NDUFS1 (Uncharacterized protein), Cavia porcellus

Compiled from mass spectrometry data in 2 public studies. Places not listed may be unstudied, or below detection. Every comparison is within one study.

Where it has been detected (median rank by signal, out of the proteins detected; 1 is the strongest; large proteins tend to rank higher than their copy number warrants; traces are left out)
* retina: no. 230 of 6600 (1 study)
* choroid: no. 300 of 6700 (1 study)
* cochlea: no. 180 of 1300 (1 study)
* sclera: no. 460 of 6100 (1 study)